# METAP1, Methionine aminopeptidase 1 in Homo sapiens (entries 1 to 273 of 821)

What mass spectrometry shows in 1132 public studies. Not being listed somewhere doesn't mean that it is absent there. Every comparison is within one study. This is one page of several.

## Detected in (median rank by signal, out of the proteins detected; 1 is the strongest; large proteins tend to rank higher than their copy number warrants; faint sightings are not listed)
  SCaBER cells | #370 of 5400 (1 study)
  LS180 cells | #760 of 11000 (1 study)
  BLM cells | #650 of 7700 (1 study)
  SKM-1 cells | #630 of 6000 (1 study)
  EOL-1 cells | #640 of 5900 (1 study)
  PL-21 cells | #650 of 5700 (1 study)
  QBI-293 cells | #760 of 7000 (1 study)
  BxPC-3 cells | #540 of 3300 (3 studies, 540 to 1500)
  BT40 cells | #650 of 4600 (1 study)
  imBMEP-A cells | #570 of 3500 (1 study)
  SK-MEL-147 cells | #870 of 8000 (1 study)
  organotypic epidermis | #800 of 6700 (1 study)
  KG-1a cells | #770 of 6000 (1 study)
  ME-1 cells | #760 of 5800 (1 study)
  MD55A3 cells | #880 of 7700 (1 study)
  HEL92.1.7 cells | #780 of 5800 (1 study)
  skin organoid epidermis | #860 of 7100 (1 study)
  OPM-2 cells | #950 of 8100 (1 study)
  KCNR cells | #990 of 8700 (1 study)
  KBM-7 cells | #930 of 7500 (1 study)
  HL-60 cells | #790 of 5400 (5 studies, 780 to 1300)
  ML-2 cells | #820 of 5800 (1 study)
  iPSC-derived myoblasts | #820 of 5700 (1 study)
  head and neck squamous cell carcinoma tumor | #1000 of 9200 (1 study)
  H4 cells | #790 of 5100 (1 study)
  N/TERT keratinocytes | #760 of 4700 (1 study)
  OCI-AML5 cells | #850 of 5900 (1 study)
  MAST109 cells | #1000 of 8700 (1 study)
  Mast97 cells | #1100 of 8700 (1 study)
  PLB-985 cells | #890 of 5900 (1 study)
  jejunal enteroids | #950 of 6700 (1 study)
  U1 cells (Homo sapiens with Human immunodeficiency virus 1) | #940 of 6400 (1 study)
  OV231 cells | #990 of 7200 (1 study)
  NCI-H292 cells | #910 of 6000 (1 study)
  LS1034 cells | #1100 of 7900 (1 study)
  bronchial epithelial cells (Homo sapiens with Severe acute respiratory syndrome-related coronavirus) | #890 of 5400 (1 study)
  A549-ACE2 cells (Homo sapiens with Severe acute respiratory syndrome-related coronavirus) | #920 of 5700 (1 study)
  pancreatic stellate cells | #390 of 1000 (1 study)
  bronchial epithelial cells (Homo sapiens with Severe acute respiratory syndrome coronavirus 2) | #890 of 5400 (1 study)
  meibomian gland carcinoma cells | #750 of 3800 (1 study)
  HLE-B3 cells | #830 of 4600 (1 study)
  urothelial cells (Homo sapiens with BK polyomavirus) | #1100 of 7500 (1 study)
  A549-ACE2 cells (Homo sapiens with Severe acute respiratory syndrome coronavirus 2) | #940 of 5700 (3 studies, 910 to 2100)
  HUVEC-CS cells | #960 of 5900 (1 study)
  UT-7 cells | #960 of 5900 (1 study)
  urothelial cells | #1100 of 7500 (1 study)
  MFM223 and MDA-MB-231 cells | #1100 of 6900 (1 study)
  MM6 cells | #980 of 5900 (1 study)
  hTERT RPE-1 cells | #1100 of 7100 (3 studies, 720 to 1200)
  A-498 cells | #940 of 5300 (2 studies, 920 to 950)
  LS174T cells | #890 of 4700 (2 studies, 710 to 1100)
  RS4;11 cells | #990 of 5800 (1 study)
  renal proximal tubular epithelial cells | #1100 of 7500 (1 study)
  DLD-1 cells | #810 of 3800 (9 studies, middle half 780 to 1100)
  OV81.2 cells | #1100 of 7200 (1 study)
  Ewing sarcoma cells | #1100 of 7300 (1 study)
  VL-17A cells | #1000 of 6100 (1 study)
  RKO cells | #960 of 5200 (9 studies, middle half 810 to 1200)
  JeKo-1 cells | #990 of 5500 (1 study)
  PEER cells | #770 of 3400 (1 study)
  renal proximal tubular epithelial cells (Homo sapiens with BK polyomavirus) | #1200 of 7500 (1 study)
  HPB-ALL cells | #760 of 3200 (1 study)
  A549-ACE2 cells | #1000 of 5700 (3 studies, 1000 to 2200)
  osteosarcoma cells | #1100 of 7100 (1 study)
  prostate cancer organoids | #1100 of 7100 (1 study)
  choroid plexus organoids | #1100 of 6300 (1 study)
  SIG-M5 cells | #1000 of 5800 (1 study)
  LPS141 cells | #1100 of 6600 (1 study)
  SW48 cells | #800 of 3400 (1 study)
  H9 embryonic stem cells | #940 of 4600 (1 study)
  KM12C cells | #1200 of 6800 (1 study)
  Calu-3 cells | #1200 of 7400 (2 studies, 1100 to 1400)
  giant cell tumor of bone cells | #1200 of 7000 (1 study)
  ACHN cells | #830 of 3400 (1 study)
  LOUCY cells | #860 of 3600 (1 study)
  LP-1 cells | #1300 of 8100 (1 study)
  RD cells (Homo sapiens with Enterovirus A71) | #730 of 2600 (1 study)
  92-1 cells | #780 of 2900 (1 study)
  H441 cells | #1300 of 7600 (3 studies, 1100 to 1700)
  SCC13 cells | #960 of 4400 (1 study)
  SK-MEL-2 cells | #1200 of 6600 (1 study)
  SD-1 cells | #1100 of 5700 (1 study)
  GP2d cells | #1200 of 6200 (1 study)
  Ramos cells | #1100 of 5500 (4 studies, 900 to 1400)
  KG-1 cells | #1100 of 6000 (1 study)
  Merkel cell carcinoma xenograft tumor (Homo sapiens with Mus musculus) | #1500 of 11000 (1 study)
  keratinocytes | #940 of 4100 (6 studies, 650 to 2600)
  Mono-Mac-6 cells | #1100 of 6000 (1 study)
  HMC3 cells | #1300 of 8100 (2 studies, 1200 to 1400)
  OCI-AML3 cells | #970 of 4300 (3 studies, 650 to 1200)
  OVCAR-3 cells | #1300 of 7300 (3 studies, 1200 to 1400)
  293T cells (Homo sapiens with Severe acute respiratory syndrome coronavirus 2) | #1300 of 7600 (1 study)
  OKF6/TERT1 cells | #960 of 4100 (1 study)
  Calu-3 cells (Homo sapiens with Severe acute respiratory syndrome coronavirus 2) | #1300 of 7400 (4 studies, 970 to 2900)
  CD34+ hematopoietic stem/progenitor cells | #1200 of 7000 (1 study)
  SET-2 cells | #1200 of 5900 (1 study)
  iPSC-derived cardiomyocytes | #1200 of 6000 (7 studies, 340 to 1600)
  mesenchymal stem cells | #1200 of 6300 (3 studies, 930 to 1400)
  SK-N-SH cells (Homo sapiens with Severe acute respiratory syndrome coronavirus 2) | #1000 of 4600 (1 study)
  1321N1 cells | #1600 of 11000 (1 study)
  HCT116 cells | #1100 of 5300 (33 studies, middle half 770 to 1500)
  HK-2 cells (Homo sapiens with Severe acute respiratory syndrome coronavirus 2) | #1000 of 4300 (1 study)
  PANC-1 and stellate cell co-culture | #710 of 2200 (1 study)
  Jurkat cells | #1200 of 5900 (18 studies, middle half 920 to 1500)
  Caki-2 cells | #870 of 3300 (1 study)
  DKFZ-BT40 cells | #1200 of 5600 (1 study)
  OCI-AML2 cells | #1100 of 5200 (2 studies, 750 to 1500)
  SW1990 cells | #1300 of 7000 (1 study)
  CCRF-CEM cells | #930 of 3600 (1 study)
  293T cells | #1100 of 5400 (2 studies, 970 to 1300)
  adipose-derived stem cells | #860 of 3100 (1 study)
  THP-1 cells (Homo sapiens with Mycobacterium marinum) | #860 of 3100 (1 study)
  low-grade serous ovarian carcinoma cell lines | #1200 of 5500 (1 study)
  A549 cells (Homo sapiens with Influenza A virus) | #1300 of 7100 (4 studies, 980 to 2500)
  SU-DIPGXIII cells | #800 of 2600 (1 study)
  BT12 cells | #760 of 2400 (1 study)
  KARPAS-45 cells | #920 of 3400 (1 study)
  Caco-2 cells (Homo sapiens with Severe acute respiratory syndrome coronavirus 2) | #1100 of 5100 (4 studies, 870 to 1600)
  cultured adipocytes | #1200 of 6000 (1 study)
  THP-1 cells (Homo sapiens with Semliki Forest virus) | #1100 of 4900 (1 study)
  ALL-SIL cells | #920 of 3300 (1 study)
  Ishikawa cells | #1200 of 5400 (2 studies, 970 to 1400)
  KMS-34 cells | #1100 of 4700 (1 study)
  proximal tubular epithelial cells | #1300 of 6400 (1 study)
  SU.86.86 cells | #1400 of 7900 (1 study)
  OVCAR-8 cells | #1300 of 6300 (2 studies, 1100 to 1400)
  memory T cells | #1200 of 5500 (1 study)
  U937 cells | #1200 of 5800 (5 studies, 990 to 2800)
  HFFF-TERT fibroblasts (Homo sapiens with human cytomegalovirus) | #1200 of 5800 (1 study)
  NCI-H660 cells | #1600 of 9500 (1 study)
  HT-29 cells | #1400 of 7100 (6 studies, 650 to 1600)
  cultured cancer cells | #1500 of 8300 (1 study)
  glioblastoma cells | #1200 of 5400 (4 studies, 800 to 2700)
  Panc 10.05 cells | #1200 of 5500 (1 study)
  HAP1 cells | #1400 of 7000 (12 studies, middle half 990 to 1800)
  WPMY-1 cells | #910 of 3100 (1 study)
  EBC-1 cells | #1200 of 5000 (2 studies, 860 to 1500)
  myospheres | #820 of 2500 (1 study)
  Panc-1 cells | #1200 of 5600 (8 studies, middle half 940 to 1500)
  NB1 cells | #1500 of 8300 (2 studies, 1400 to 1600)
  MM.1S cells | #1300 of 5600 (8 studies, middle half 1000 to 1800)
  AC16 cells (Homo sapiens with Severe acute respiratory syndrome coronavirus 2) | #1100 of 4400 (1 study)
  naive T cells | #1200 of 5400 (1 study)
  Flp-In 293 cells | #1500 of 7700 (1 study)
  PEO1 cells | #1300 of 6300 (1 study)
  WM239A cells | #1400 of 7200 (1 study)
  SNU-C5 cells (Homo sapiens with Escherichia coli) | #1600 of 9100 (1 study)
  KM12SM cells | #1400 of 6700 (1 study)
  induced pluripotent stem cells | #1400 of 7000 (20 studies, middle half 1200 to 2100)
  A431 cells | #1300 of 6200 (4 studies, 1000 to 1800)
  HEK293 Flp-In cells | #1600 of 8400 (1 study)
  NCH82 cells | #880 of 2600 (1 study)
  enteroids | #1400 of 6300 (1 study)
  iPSC-derived cardiac cells | #1400 of 6800 (1 study)
  MOLM-13 cells | #1200 of 4800 (4 studies, 780 to 2400)
  platelets | #1000 of 3500 (5 studies, 800 to 1600)
  H1975 cells | #950 of 3000 (1 study)
  THP-1 cells | #1200 of 5100 (15 studies, middle half 870 to 1500)
  amniotic fluid cells | #910 of 2700 (1 study)
  Kasumi-1 cells | #1200 of 4500 (3 studies, 700 to 1200)
  A549-hACE2 cells (Homo sapiens with Severe acute respiratory syndrome coronavirus 2) | #1400 of 6700 (1 study)
  A431/CCKBR cells | #1000 of 3500 (1 study)
  trophectoderm-like cells | #1600 of 8600 (1 study)
  kidney tubular epithelial cells | #1700 of 9200 (1 study)
  TIG-3 cells | #1400 of 6700 (1 study)
  hESC-derived organoids | #1500 of 7200 (1 study)
  KYSE-270 cells | #1600 of 8300 (1 study)
  acute myeloid leukemia cells | #1200 of 4300 (1 study)
  SNU-C5 cells | #1600 of 8000 (1 study)
  embryonic stem cells | #1500 of 7100 (6 studies, 1000 to 3300)
  Caki-1 cells | #840 of 2200 (3 studies, 520 to 1400)
  HaCaT cells | #1100 of 3900 (7 studies, 870 to 2300)
  A549-hACE2 cells | #1500 of 6700 (1 study)
  WM-266-4 cells | #890 of 2500 (1 study)
  GAMG cells | #1500 of 7000 (2 studies)
  LNCaP cells | #1400 of 6000 (7 studies, 980 to 2400)
  HK-2 cells | #1200 of 4600 (2 studies, 930 to 1500)
  HPDE cells | #900 of 2500 (1 study)
  HSMM-C3 cells | #1200 of 4100 (1 study)
  RCC4 cells | #1400 of 6300 (1 study)
  mobilized peripheral blood CD34+ cells | #1600 of 8300 (1 study)
  HFFF-TERT fibroblasts (Homo sapiens with Vaccinia virus) | #1500 of 6900 (2 studies, 1100 to 2000)
  KM12 cells | #1500 of 6700 (1 study)
  NALM-6 cells | #1600 of 8100 (1 study)
  hematopoietic stem cells | #1100 of 3500 (1 study)
  U2OS cells | #1300 of 4800 (20 studies, middle half 1100 to 1600)
  THP-1 macrophages (Homo sapiens with Vaccinia virus) | #1600 of 7200 (1 study)
  Capan-2 cells | #900 of 2400 (3 studies, 770 to 1500)
  prostate cancer cells | #1500 of 7100 (3 studies, 740 to 1600)
  RPE1 cells | #1100 of 3800 (4 studies, 970 to 1200)
  BJ-5ta cells | #1500 of 6400 (1 study)
  pluripotent stem cells | #1400 of 5600 (1 study)
  HFFF-TERT fibroblasts | #1500 of 6900 (2 studies, 1100 to 2000)
  pericytes | #1500 of 6500 (1 study)
  KGN cells | #1200 of 4100 (3 studies, 1100 to 1700)
  UM-UC-3 cells | #1200 of 4100 (2 studies, 1000 to 1400)
  A549 cells (Homo sapiens with Human adenovirus C serotype 5) | #1400 of 5600 (1 study)
  MOLT-16 cells | #1100 of 3400 (1 study)
  SUP-T1 cells | #1000 of 3100 (1 study)
  CHLA-266 cells | #980 of 2700 (1 study)
  SH-SY5Y cells | #1600 of 7300 (14 studies, middle half 1400 to 1700)
  gastric cancer cell lines | #1600 of 7500 (1 study)
  luminal progenitor cells | #1400 of 5800 (1 study)
  H1792 cells | #1000 of 2900 (1 study)
  Huh7 cells (Homo sapiens with Severe acute respiratory syndrome coronavirus 2) | #1400 of 5900 (2 studies, 1400 to 1500)
  bronchial epithelial cells | #1300 of 4600 (2 studies, 850 to 1700)
  MV4-11 cells | #1500 of 6300 (6 studies, 790 to 2500)
  HSB-2 cells | #1100 of 3300 (1 study)
  glioblastoma stem cells | #1100 of 3400 (1 study)
  P12-ICHIKAWA cells | #1100 of 3300 (1 study)
  leukemic stem/progenitor cells | #1700 of 7800 (1 study)
  A549 cells (Homo sapiens with Influenza B virus) | #1400 of 5300 (1 study)
  N/TERT-1 keratinocytes | #1600 of 6900 (1 study)
  ACH-3P cells | #970 of 2600 (1 study)
  HPAC cells | #930 of 2400 (3 studies, 900 to 1500)
  HBEC3-KT cells | #1300 of 4600 (1 study)
  fibroblasts (Homo sapiens with human cytomegalovirus) | #1600 of 6600 (1 study)
  CFPAC-1 cells | #890 of 2200 (2 studies, 810 to 970)
  D283 Med cells | #1900 of 9600 (1 study)
  BJ fibroblasts | #960 of 2500 (1 study)
  MDA-MB-435 cells | #860 of 2000 (1 study)
  HEK293T cells | #1400 of 5400 (41 studies, middle half 1200 to 2000)
  NCI-H1975 cells | #1400 of 5500 (2 studies, 1000 to 1900)
  epithelial cells | #1000 of 2900 (1 study)
  thymus | #1100 of 3100 (1 study)
  RD cells | #1700 of 7700 (2 studies, 1500 to 1900)
  kidney endothelial cells | #1800 of 8500 (1 study)
  pancreatic duct-like organoids | #1400 of 5200 (2 studies, 960 to 1800)
  MO3.13 cells | #960 of 2400 (2 studies, 550 to 1400)
  neural progenitor cells | #1600 of 6500 (4 studies, 1100 to 2100)
  T24 cells | #1500 of 5700 (3 studies, 870 to 1600)
  CD4+CCR6+ T cells | #1400 of 5000 (1 study)
  prostate tumor orthograft (Homo sapiens with Mus musculus) | #1100 of 3000 (1 study)
  NB4 cells | #1400 of 4900 (2 studies, 950 to 1800)
  HFFF2 cells | #1600 of 6700 (1 study)
  epidermal keratinocytes | #710 of 1300 (1 study)
  internal thoracic artery endothelial cells | #1100 of 3000 (1 study)
  lung endothelial cells | #1800 of 8500 (1 study)
  kidney organoids | #1200 of 3800 (2 studies, 1000 to 1400)
  endothelial cells | #1300 of 4300 (1 study)
  epidermis of skin equivalent | #1200 of 3700 (1 study)
  Huh7 cells (Homo sapiens with MERS coronavirus) | #1600 of 6900 (1 study)
  HT-1080 cells | #1400 of 5000 (5 studies, 680 to 1700)
  THP-1 macrophages | #1400 of 4800 (9 studies, middle half 900 to 1500)
  colorectal cancer organoids | #1600 of 6200 (3 studies, 1200 to 2500)
  cardiac organoids | #1400 of 5200 (2 studies, 1300 to 1500)
  osteoblasts | #1700 of 7100 (1 study)
  C-28/I2 cells | #1200 of 3800 (1 study)
  HEL cells | #1500 of 5500 (1 study)
  A549 cells | #1600 of 6300 (27 studies, middle half 1300 to 2100)
  astrocytes (Homo sapiens with Severe acute respiratory syndrome coronavirus 2) | #1500 of 5600 (1 study)
  HFE145 cells | #980 of 2400 (1 study)
  skin fibroblasts | #1300 of 4400 (7 studies, 790 to 1800)
  OE33 cells | #1400 of 4600 (2 studies, 810 to 1900)
  T-ALL cells | #1400 of 4800 (2 studies, 680 to 2100)
  brain endothelial cells | #1900 of 8500 (1 study)
  OECM-1 cells | #1700 of 6700 (1 study)
  TEX cells | #1700 of 6800 (1 study)
  Huh7 xenograft tumor (Homo sapiens with Mus musculus) | #1300 of 4400 (1 study)
  ECRF24 cells | #1200 of 3300 (1 study)
  SKOV3-IP1 cells | #1600 of 6300 (1 study)
  trophoblast stem cells | #1500 of 5200 (2 studies, 1200 to 1800)
  NT2-D1 cells | #1400 of 4800 (1 study)
  NCI-H1650 cells | #1200 of 3300 (1 study)
  H226 cells | #1100 of 3100 (1 study)
  peripheral blood leukocytes | #1300 of 4100 (1 study)
  2102Ep cells | #1200 of 3200 (1 study)
  lentoid bodies | #1900 of 8700 (1 study)
  fibroblasts | #1500 of 5700 (6 studies, 810 to 2500)
  cancer cell lines | #1700 of 6900 (2 studies, 1600 to 1800)
  Huh7 cells | #1700 of 7000 (12 studies, middle half 1400 to 1900)
  U-87 MG cells | #1800 of 7400 (3 studies, 1300 to 2200)
  iPSC-derived cardiomyocyte differentiation culture | #1400 of 4400 (1 study)